LOC101263001, 6-phosphogluconate dehydrogenase, decarboxylating, Solanum lycopersicum

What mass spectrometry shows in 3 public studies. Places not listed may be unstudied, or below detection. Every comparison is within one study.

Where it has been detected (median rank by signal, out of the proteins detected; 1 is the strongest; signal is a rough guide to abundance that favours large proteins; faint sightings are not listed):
  stamen	rank 39 of 2100 (1 study)
  leaf	rank 800 of 2100 (1 study)

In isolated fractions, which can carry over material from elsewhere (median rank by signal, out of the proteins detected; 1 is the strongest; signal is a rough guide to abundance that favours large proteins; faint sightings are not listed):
  phloem exudate	rank 190 of 1900 (1 study)